## Mus musculus Trim32, E3 ubiquitin-protein ligase TRIM32

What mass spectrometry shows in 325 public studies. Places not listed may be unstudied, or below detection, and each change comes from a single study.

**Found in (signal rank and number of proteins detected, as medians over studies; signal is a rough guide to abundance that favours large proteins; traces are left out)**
muscle stem cells [no. 500 of 6900 (1 study)]
E0771 cells [no. 1200 of 6000 (1 study)]
late 1-cell embryo [no. 1200 of 5200 (2 studies, 150 to 2300)]
MH22a cells [no. 1400 of 6300 (1 study)]
NSC-34 cells [no. 1500 of 6300 (1 study)]
B16-F10 cells [no. 1700 of 7400 (1 study)]
MII oocytes [no. 1500 of 5200 (3 studies, 160 to 2400)]
B16 cells [no. 1600 of 5600 (1 study)]
late 2-cell embryo [no. 1600 of 5200 (2 studies, 270 to 2900)]
activated CD4+ T cells [no. 1500 of 4600 (2 studies, 1200 to 1800)]
primary neurons [no. 2200 of 9200 (1 study)]
nucleus pulposus [no. 1500 of 4300 (1 study)]
cortical neurons (Mus musculus with West Nile virus) [no. 1700 of 4800 (1 study)]
tenocytes [no. 1900 of 6200 (1 study)]
immortalized macrophages [no. 1700 of 4900 (1 study)]
thalamus [no. 2400 of 8800 (1 study)]
Hepa 1-6 cells [no. 2000 of 6100 (2 studies, 1900 to 2200)]
cerebral cortex [no. 2000 of 5600 (12 studies, middle half 1800 to 2500)]
N9 microglia [no. 2100 of 6300 (1 study)]
mammary tumor cells [no. 1400 of 2700 (1 study)]
prefrontal cortex [no. 2000 of 5600 (4 studies, 1500 to 2600)]
dentate gyrus [no. 1900 of 4700 (1 study)]
cortical neurons [no. 2000 of 5500 (6 studies, 890 to 2300)]
mammary xenograft tumor (Homo sapiens with Mus musculus) [no. 2500 of 8100 (1 study)]
fetal liver HSPCs [no. 1700 of 3800 (1 study)]
C2C12 cells [no. 2200 of 6100 (2 studies, 1600 to 2800)]
embryo head [no. 2500 of 7400 (1 study)]
B cells [no. 2500 of 7500 (1 study)]
midbrain [no. 2100 of 5100 (1 study)]
fibroblasts [no. 2300 of 6400 (2 studies, 2200 to 2500)]
frontal cortex [no. 2200 of 5400 (2 studies, 1800 to 2500)]
LLC cells [no. 2200 of 5500 (1 study)]
cortical astrocytes [no. 2400 of 6500 (1 study)]
hippocampus [no. 2100 of 4800 (30 studies, middle half 1700 to 2700)]
blood progenitor cells [no. 2700 of 8300 (1 study)]
podocytes [no. 2600 of 7400 (1 study)]
forebrain excitatory neurons [no. 2100 of 4700 (1 study)]
brain [no. 2400 of 5800 (32 studies, middle half 2000 to 2600)]
nucleus accumbens [no. 2300 of 5400 (1 study)]
NIH-3T3 cells [no. 2300 of 5300 (6 studies, 1200 to 2600)]
hippocampal neurons [no. 2700 of 7300 (2 studies, 2500 to 2900)]
1-cell embryo [no. 1600 of 2500 (1 study)]
striatum [no. 2400 of 5700 (7 studies, 1800 to 3300)]
Neuro-2a cells [no. 2800 of 7200 (2 studies, 1200 to 4400)]
lung fibroblasts [no. 2800 of 7100 (1 study)]
mast cells [no. 2700 of 6600 (1 study)]
hypothalamus [no. 2700 of 6300 (5 studies, 1700 to 4000)]
retina [no. 2800 of 6700 (4 studies, 1800 to 4900)]
Th17 cells [no. 2600 of 6000 (1 study)]
ovary [no. 2800 of 6900 (2 studies, 1200 to 4400)]
sciatic nerve [no. 2900 of 7000 (3 studies, 950 to 3800)]
KPK cells [no. 2100 of 3700 (1 study)]
embryonic fibroblasts [no. 2800 of 6600 (16 studies, middle half 2000 to 4100)]
mixed forebrain culture [no. 2000 of 3300 (1 study)]
C2C12 myotubes [no. 2500 of 5400 (2 studies, 1900 to 3200)]
neuroblastoma tumor [no. 3200 of 8200 (2 studies, 3100 to 3200)]
spinal cord stem cell cultures [no. 2400 of 4900 (1 study)]
embryo [no. 2600 of 5400 (2 studies, 2500 to 2600)]
cortex [no. 2300 of 4200 (1 study)]
naive CD4+ T cells [no. 2400 of 4500 (1 study)]
femur [no. 2800 of 6200 (1 study)]
mIMCD3 cells [no. 2600 of 5400 (1 study)]
full-grown oocytes [no. 2200 of 3800 (2 studies, 2100 to 2300)]
lymph node T cells [no. 3000 of 7000 (1 study)]
CD8+ T cells [no. 3000 of 7100 (7 studies, 2500 to 3900)]
KP-1 cells [no. 2200 of 3600 (1 study)]
head [no. 2800 of 5800 (1 study)]
oocytes [no. 2200 of 3700 (3 studies, 1000 to 2600)]
round spermatids [no. 3100 of 7000 (1 study)]
forearm bone [no. 3000 of 6400 (1 study)]
dentate gyrus granule cell layer [no. 2300 of 3700 (1 study)]
Pfa1 cells [no. 2400 of 4100 (1 study)]
subcutaneous white adipose tissue [no. 3000 of 6100 (3 studies, 1700 to 3400)]
liver endothelial cells [no. 2400 of 4100 (1 study)]
cerebellum [no. 3100 of 6300 (6 studies, 1400 to 4200)]
hepatoma cells [no. 3600 of 8600 (1 study)]
ML-1 cells [no. 3200 of 7000 (1 study)]
cultured hippocampal neurons [no. 2600 of 4400 (1 study)]
visceral adipose tissue [no. 3100 of 6300 (2 studies, 2100 to 4100)]
posterior presomitic mesoderm [no. 3400 of 7400 (1 study)]
spermatogonia [no. 3000 of 5900 (2 studies, 2600 to 3400)]
somites [no. 3400 of 7500 (1 study)]
kidney [no. 3100 of 6300 (10 studies, middle half 3000 to 3900)]
hippocampal CA pyramidal cell layer [no. 2400 of 3800 (1 study)]
subcutaneous adipose tissue [no. 3700 of 8700 (1 study)]
anterior presomitic mesoderm [no. 3500 of 7500 (1 study)]
glomeruli [no. 4000 of 9700 (1 study)]
bEnd.3 cells [no. 2900 of 5300 (2 studies, 2700 to 3200)]
primary myoblasts [no. 3100 of 6000 (1 study)]
cancer-associated fibroblasts [no. 3000 of 5500 (1 study)]
colon epithelial cells [no. 3400 of 6800 (3 studies, 3100 to 4000)]
mini-oocytes [no. 3200 of 6000 (1 study)]
forebrain [no. 3600 of 7600 (1 study)]
NCU10K cells [no. 2500 of 3600 (1 study)]
quadriceps muscle [no. 2600 of 4000 (1 study)]
liver sinusoidal endothelial cells [no. 3300 of 6500 (1 study)]
iKras PDAC cells [no. 3000 of 5100 (1 study)]
Ba/F3 cells [no. 3100 of 5700 (1 study)]
neocortex [no. 3000 of 5100 (1 study)]
MEF cells [no. 3000 of 5100 (1 study)]
cortico-hippocampal neurons [no. 2600 of 3800 (1 study)]
pancreatic epithelial cells [no. 3100 of 5400 (1 study)]
colon epithelium (Mus musculus with Citrobacter rodentium) [no. 3400 of 6300 (1 study)]
pericytes [no. 3000 of 5000 (1 study)]
neural retina [no. 3400 of 6200 (2 studies, 3200 to 3600)]
immortalized bone marrow-derived macrophages [no. 3200 of 5400 (2 studies, 3000 to 3400)]
gastruloids [no. 3200 of 5500 (1 study)]
right atrium [no. 3200 of 5500 (2 studies, 2900 to 3500)]
BV-2 cells [no. 3400 of 6200 (3 studies, 1500 to 3600)]
left atrium [no. 3200 of 5300 (2 studies, 2900 to 3500)]
calvarial osteoblasts [no. 3100 of 4800 (1 study)]
dorsal root ganglion [no. 4200 of 8800 (2 studies, 3600 to 4700)]
lung tumor [no. 3300 of 5500 (1 study)]
bone marrow-derived macrophages [no. 3800 of 7100 (4 studies, 2000 to 5000)]
gonadal adipose tissue [no. 3600 of 6400 (1 study)]
glomerulus [no. 3500 of 6200 (2 studies, 3500 to 3600)]
cultured microglia [no. 3800 of 7000 (1 study)]
BMA3.1A7 cells [no. 3400 of 5500 (1 study)]
skin fibroblasts [no. 3400 of 5400 (1 study)]
T cells [no. 3800 of 6800 (2 studies, 3500 to 4100)]
heart left ventricle [no. 3300 of 5100 (2 studies, 3100 to 3500)]
Th2 cells [no. 3900 of 7200 (2 studies, 3300 to 4500)]
liver [no. 3700 of 6500 (17 studies, middle half 3100 to 4400)]
spinal cord neural stem cells [no. 3400 of 5400 (1 study)]
calvaria [no. 3100 of 4600 (1 study)]
IMG microglial cells [no. 4100 of 7700 (2 studies, 3700 to 4500)]
activated splenocytes [no. 3300 of 5000 (1 study)]
left ventricle [no. 3300 of 4900 (3 studies, 2900 to 3800)]
LM3 cells [no. 3600 of 5800 (1 study)]
brain endothelial cells [no. 4000 of 7200 (1 study)]
cardiac outflow tract [no. 3700 of 6200 (1 study)]
right ventricle [no. 3300 of 4900 (2 studies, 3100 to 3600)]
colon [no. 4300 of 8200 (4 studies, 1000 to 6000)]
MIN6 cells [no. 4400 of 8300 (1 study)]
stomach [no. 4100 of 7400 (2 studies, 3700 to 4500)]
embryonic stem cells [no. 3900 of 6400 (5 studies, 2800 to 4700)]
large intestine [no. 4100 of 7300 (1 study)]
thoracic aorta [no. 4400 of 7900 (1 study)]
brown adipose tissue [no. 3800 of 6100 (3 studies, 2600 to 3900)]
peritoneal macrophages [no. 4100 of 6800 (1 study)]
pancreatic cancer organoids [no. 3500 of 5100 (1 study)]
pancreas [no. 4400 of 7900 (1 study)]
cytotoxic T cells [no. 4100 of 6700 (4 studies, 3300 to 4300)]
J774A.1 cells [no. 3900 of 5900 (1 study)]
kidney tubules [no. 4100 of 6600 (1 study)]
pancreatic cancer cells [no. 4300 of 7100 (1 study)]
preosteoclasts [no. 3800 of 5600 (1 study)]
hepatocytes [no. 4500 of 7700 (2 studies, 3700 to 5400)]
spinal cord macrophages [no. 4700 of 8400 (1 study)]
testis [no. 4800 of 8400 (3 studies, 4000 to 6000)]
RAW264.7 cells [no. 4100 of 6200 (1 study)]
thymus [no. 4700 of 8000 (1 study)]
microglia [no. 4600 of 7400 (3 studies, 4000 to 4600)]
activated B cells [no. 4700 of 7800 (2 studies, 4600 to 4800)]
skeletal muscle [no. 4200 of 6100 (2 studies, 2600 to 5900)]
kidney glomerulus [no. 5100 of 8800 (1 study)]
spermatocytes [no. 4600 of 7000 (1 study)]
splenic red pulp macrophages [no. 4400 of 6400 (1 study)]
small intestine [no. 4600 of 6900 (1 study)]
hippocampal graft (Homo sapiens with Mus musculus) [no. 4900 of 7600 (1 study)]
lung [no. 5500 of 9100 (3 studies, 2500 to 5500)]
CD4+ T cells [no. 4800 of 7100 (4 studies, 4000 to 4900)]

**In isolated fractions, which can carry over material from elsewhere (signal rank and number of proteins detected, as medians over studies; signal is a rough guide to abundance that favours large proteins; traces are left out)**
brain endothelial cells, extracellular vesicles [no. 380 of 4900 (1 study)]
hippocampus, cytosol [no. 1400 of 7800 (1 study)]
cerebral cortex, cytosol [no. 1600 of 8200 (1 study)]
C2C12 cells, cytoplasm [no. 1500 of 6900 (1 study)]
heart left ventricle, soluble fraction [no. 1500 of 5500 (1 study)]
cerebral cortex, synaptosomes [no. 1900 of 8100 (1 study)]
cerebral cortex, synaptoneurosomes [no. 2100 of 8600 (1 study)]
hippocampus, synaptosomes [no. 2200 of 8100 (1 study)]

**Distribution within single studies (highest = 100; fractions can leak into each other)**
brain 100, kidney 41, liver 29
late 1-cell embryo 100, MII oocytes 86, late 2-cell embryo 54, 4-cell embryo 30, down to 8-cell embryo 20
BV-2 cells 100, cultured microglia 68, microglia 33
brain 100, subcutaneous white adipose tissue 55, gonadal adipose tissue 46, large intestine 39, down to bone marrow 21
sciatic nerve 100, dorsal spinal cord 28, dorsal root ganglion 9, paw skin 5

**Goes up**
LPS and IL-4 (24 h) vs naive — CD19+ B cells sorted from lymph nodes of adult C57BL/6 mice — 1.9x (n=3)
anti-CD40 (40 h) vs naive — B cells purified from lymph nodes of adult C57BL/6 mice — 2.1x (n=3)
anti-CD40 + IL-4 (40 h) vs naive — B cells purified from lymph nodes of adult C57BL/6 mice — 6.5x (n=3)
anti-IgM (40 h) vs naive — B cells purified from lymph nodes of adult C57BL/6 mice — 3.8x (n=3)
anti-IgM + anti-CD40 (40 h) vs naive — B cells purified from lymph nodes of adult C57BL/6 mice — 5.2x (n=3); this study has 2 more such comparisons
Tmed10 knockout vs non-targeting control sgRNA — anti-CD3-activated CD8 T cells from spleens of OT-I/Cas9 mice, expanded in culture — 1.7x (n=6)
CD3/CD28 stimulation for 48 h vs not stimulated, Foxk1 knockout — CD8+ T cells from wild-type mice — 1.7x (n=4)
Astn2 knockout vs wild type — cerebellum of P21 mice — 1.4x (n=7)
day 3 vs day 0 of reprogramming, CYLD-deficient — mouse embryonic fibroblasts and early iPSC colonies during reprogramming with Yamanaka factors — 1.6x (n=3)
96 h vs 0 h — mouse embryonic stem cell-derived gastruloids — 2.1x (n=3)
120 h vs 0 h — mouse embryonic stem cell-derived gastruloids — 2.1x (n=3)
hepatocyte-specific Atg7 knockout vs control — cytoplasmic fraction of livers from 3-month-old C57BL/6 mice — 5.9x
hepatocyte Atg7 knockout with p62 S351A vs control — cytoplasmic fraction of livers from 3-month-old C57BL/6 mice — 6x
valinomycin vs vehicle — mouse NIH-3T3 fibroblasts — quantified only in Valinomycin (n=3)
postnatal day 5 vs day 2 — oocytes isolated from mouse ovaries — 3x (n=6)
beta-cell Vps41 knockout vs floxed control — pancreatic islets of female mice — 4.9x (n=3)
24 h 2D culture of primary hepatocytes vs whole liver — primary hepatocytes isolated from liver of adult male C57BL/6NTac mice and 2D-cultured vs liver of adult male C57BL/6NTac mice — quantified only in Cultured 24 h (n=8)
heat stress vs control — mouse RAW264.7 macrophage cells — 8.7x (n=3)

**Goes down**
4-cell embryo vs late 2-cell embryo — mouse oocytes and preimplantation embryos — 1.8x (n=3)
Myc knockout vs control — splenic follicular B cells from mice, sorted and activated in culture with anti-IgM and IL-4 for 24 h — 1.7x (n=3)
rapamycin vs no rapamycin, both with anti-IgM + anti-CD40 + IL-4 — primary B cells from mouse lymph nodes, activated in culture — 2.2x (n=3)
TLR9 ligand added vs none, in wild-type B cells stimulated with anti-IgM and anti-CD40 — splenic CD23+ B cells from mice, purified and stimulated in vitro — 1.3x (n=4)
Compound 27 Elovl1 inhibitor (7 days) vs vehicle — membrane fraction of bone marrow cells from INR leukemic mice co-cultured with bone marrow endothelial cells — 1.6x (n=3)
sorafenib vs DMSO — C2C12 mouse myotubes — 2.1x (n=3)
C. rodentium-attached vs non-attached cells, wild-type infection at 6 dpi — EpCAM+ colonic epithelial cells sorted from distal colon of C57BL/6 mice — 1.3x (n=3)
ZNG1 mutant vs wild type, both with Beng50 — cultured mouse cells with mutant ZNG1 vs cultured mouse cells with wild-type ZNG1 — 1.6x (n=4)
heterozygous Chchd10 mutant knock-in vs wild type — heart tissue of mice — 1.3x (n=4)
6-AN/Cys@ZIF-8 (24 h) vs untreated — mouse Hepa1-6 hepatoma cells — 1.7x (n=4)
30% caloric restriction vs ad libitum feeding, both with vehicle — kidney of adult male C57Bl6 mice — quantified only in ad libitum (n=5)
late 2-cell embryo vs late 1-cell embryo — mouse oocytes and preimplantation embryos — 1.7x (n=3)
poly(I:C) (10 µg/ml, 24 h) vs untrained — macrophages differentiated in culture from mouse Hoxb8 progenitors with M-CSF — 1.5x (n=4)
4F mini-oocytes (day 21) vs in vivo fully grown oocytes — oocyte-like cells (mini-oocytes) induced in culture from mouse embryonic stem cells vs fully grown oocytes collected from ovaries of mice — 1.8x (n=3)
8F mini-oocytes (day 21) vs in vivo fully grown oocytes — oocyte-like cells (mini-oocytes) induced in culture from mouse embryonic stem cells vs fully grown oocytes collected from ovaries of mice — 1.6x (n=3)
treated vs untreated — proximal colon of mice — 1.5x (n=8)
round spermatids vs late diplotene spermatocytes — sorted male germ cells from mouse testis — 1.7x (n=3)
imiquimod with vehicle gel vs vehicle gel only — back skin of adult mice — 1.8x (n=6)
dietary restriction vs ad libitum feeding — small intestinal crypts of young mice — 2.7x (n=4)
fluvastatin pre-treatment vs none, both LPS + IL-4 in cholesterol-free medium — splenic B cells from adult C57BL/6J mice — 2.2x (n=4)

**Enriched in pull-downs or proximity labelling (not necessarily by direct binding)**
wild-type bait pull-down vs control pull-down — affinity pull-downs from cultured mouse cells — 3.2x (n=3)
ATG7(2) pull-down vs empty vector pull-down — anti-FLAG pull-downs from Atg7 knockout mouse embryonic fibroblasts — 2.8x (n=3)

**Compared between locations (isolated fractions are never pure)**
dorsal spinal cord vs dorsal root ganglia — Mus musculus — 3x higher (n=6)
kidney vs brain — Mus musculus — 2.5x lower (n=2)
kidney vs brain — Mus musculus — 1.6x lower (n=2)
liver vs brain — Mus musculus — 3.4x lower (n=2)
liver vs brain — Mus musculus — 1.7x lower (n=2)
nucleus vs whole cell input — mouse neural stem cells — 1.9x lower (n=4)

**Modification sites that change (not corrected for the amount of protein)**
S337 phosphorylation (Q8CH72): day 3 vs day 1 after plating, Erk1 R84S — mouse NIH3T3 cell clones stably expressing human Erk1 — 3.6x lower (n=3)